Title: VAV3 (Vav 3 guanine nucleotide exchange factor) in Gallus gallus

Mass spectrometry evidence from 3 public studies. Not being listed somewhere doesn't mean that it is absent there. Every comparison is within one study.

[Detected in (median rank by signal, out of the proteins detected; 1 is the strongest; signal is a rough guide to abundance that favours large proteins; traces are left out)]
bursa of Fabricius (Gallus gallus with Reticuloendotheliosis virus); #3100 of 5600 (1 study)
DT40 cells; #3600 of 6100 (1 study)

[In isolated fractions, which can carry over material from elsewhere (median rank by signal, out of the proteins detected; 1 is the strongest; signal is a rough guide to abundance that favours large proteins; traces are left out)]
DT40 cells, chromatin; #1200 of 4200 (1 study)